## CCT5 (T-complex protein 1 subunit epsilon) in Saccharomyces cerevisiae

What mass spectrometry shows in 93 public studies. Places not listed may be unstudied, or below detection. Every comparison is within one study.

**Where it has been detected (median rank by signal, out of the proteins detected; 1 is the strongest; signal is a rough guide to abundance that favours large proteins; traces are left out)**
* cultured cells — #480 of 3000 (85 studies, middle half 350 to 600)
* meiotic cells — #610 of 2600 (1 study)
* colonies — #960 of 2500 (1 study)

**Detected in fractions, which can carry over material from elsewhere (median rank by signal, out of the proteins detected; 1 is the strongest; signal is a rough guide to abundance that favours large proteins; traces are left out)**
* cultured cells, ribosomes — #220 of 1900 (1 study)
* cultured cells, cytosol — #290 of 2600 (1 study)
* cultured cells, 78,000 g pellet — #330 of 2800 (1 study)
* cultured cells, 24,000 g pellet — #470 of 3400 (1 study)
* cultured cells, insoluble fraction — #440 of 3000 (2 studies, 420 to 470)
* cultured cells, carbonate-washed membranes — #450 of 2900 (1 study)
* cultured cells, soluble fraction — #440 of 2700 (3 studies, 410 to 500)
* cultured cells, crude membranes — #530 of 3500 (1 study)
* cultured cells, chromatin — #610 of 4300 (2 studies, 420 to 790)
* cultured cells, 12,000 g pellet — #570 of 3600 (1 study)
* cultured cells, ER membranes, Rtn1 immunoisolation — #510 of 2300 (1 study)
* cultured cells, 1,000 g pellet — #700 of 3900 (1 study)
* cultured cells, 3,000 g pellet — #800 of 3900 (1 study)
* cultured cells, 6,000 g pellet — #820 of 4000 (1 study)
* cultured cells, ER membranes, Elo3 immunoisolation — #610 of 2100 (1 study)
* cultured cells, nucleus — #870 of 3400 (1 study)

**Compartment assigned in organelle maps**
* cytosol — yeast cells

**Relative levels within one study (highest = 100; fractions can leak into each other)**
* fractions of cultured cells: whole 100, carbonate-washed membranes 57, crude membranes 46, ER membranes, Rtn1 immunoisolation 30
* fractions of cultured cells: cytosol 100, 78,000 g pellet 56, 24,000 g pellet 44, 1,000 g pellet 41, down to 6,000 g pellet 32

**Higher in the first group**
* Zeocin vs untreated, in wild-type cells [chromatin fraction of alpha-factor G1-arrested Saccharomyces cerevisiae cells]: 1.4× (n=3)
* desiccated and rehydrated soluble fraction vs total lysate [clarified lysate of Saccharomyces cerevisiae BY4742 cells from log-phase culture]: 1.6× (n=3)

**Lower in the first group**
* ethanol vs glucose as carbon source, wild type [Saccharomyces cerevisiae cells]: 1.6× (n=4)

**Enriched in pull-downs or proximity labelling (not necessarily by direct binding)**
* NLS-GFP-VHL pull-down vs Flag-VHL control pull-down [anti-GFP pull-downs from Saccharomyces cerevisiae cells expressing VHL]: 2.9× (n=4)
* GFP-Sgt1 pull-down vs GFP alone, at 30 °C [anti-GFP pull-downs from Saccharomyces cerevisiae cells expressing GFP or GFP-Sgt1]: 2.1× (n=4)
* HA-Gid11 pull-down vs untagged control, cells grown on ethanol [anti-HA pull-downs from Saccharomyces cerevisiae cells grown on ethanol]: 3.8× (n=4)

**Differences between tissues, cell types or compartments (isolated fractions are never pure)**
* pellet vs supernatant fraction, unstressed [high-speed sedimentation fractions of cross-linked lysate of Saccharomyces cerevisiae cells expressing Myc-tagged Tpk3]: 6.9× lower (n=3)
* Elo3-isolated ER membranes vs whole cell lysate [Saccharomyces cerevisiae cells expressing Elo3 bait grown in SCD complete medium]: 1.8× lower (n=3)
* Rtn1-isolated ER membranes vs whole cell lysate [Saccharomyces cerevisiae cells expressing Rtn1 bait grown in SCD complete medium]: 1.6× lower (n=3)